Title: WASHC4 – WASH complex subunit 4 in Equus caballus [A0A3Q2IAN7]

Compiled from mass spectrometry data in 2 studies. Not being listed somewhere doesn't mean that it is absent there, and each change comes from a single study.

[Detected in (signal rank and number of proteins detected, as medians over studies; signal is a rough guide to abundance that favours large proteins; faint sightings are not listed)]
* myofibroblasts  no. 2200 of 3200 (1 study)
* deep digital flexor tendon  no. 2500 of 3900 (1 study)
* superficial digital flexor tendon  no. 3000 of 4600 (1 study)